Pseudomonas aeruginosa arnB (UDP-4-amino-4-deoxy-L-arabinose--oxoglutarate aminotransferase)

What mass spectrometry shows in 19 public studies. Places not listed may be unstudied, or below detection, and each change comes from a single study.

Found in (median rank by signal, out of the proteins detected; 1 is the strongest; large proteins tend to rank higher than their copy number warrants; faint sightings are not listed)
• cultured cells (Pseudomonas aeruginosa with Pseudomonas phage WCHPA-P1)	#300 of 3400 (1 study)
• pellicle biofilm	#340 of 1800 (1 study)
• cultured cells (Pseudomonas aeruginosa with Pseudomonas phage phiKZ)	#680 of 2700 (1 study)
• cultured cells	#810 of 2800 (11 studies, middle half 730 to 1500)

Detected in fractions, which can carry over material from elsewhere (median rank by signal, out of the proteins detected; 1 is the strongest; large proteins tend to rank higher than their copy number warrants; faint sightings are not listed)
• cultured cells, extracellular vesicles	#350 of 1500 (2 studies, 220 to 480)
• cultured cells, soluble fraction	#580 of 2200 (1 study)

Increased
• chlorhexidine-adapted strain vs parent strain, in 24 h biofilms of Pseudomonas aeruginosa clinical isolate (parent strain): 15× (n=3)
• 10 µM calprotectin vs untreated, in Pseudomonas aeruginosa PA14 cells grown in metal-replete chemically defined medium: 2.8× (n=5)
• nutrient-replete growth vs 48 h nitrogen starvation, in Pseudomonas aeruginosa UCBPP-PA14 cells in MOPS minimal medium: 4.9× (n=4)

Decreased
• 24 h carbon starvation (after nitrogen starvation) vs 48 h nitrogen starvation, in Pseudomonas aeruginosa UCBPP-PA14 cells in MOPS minimal medium: 1.7× (n=4)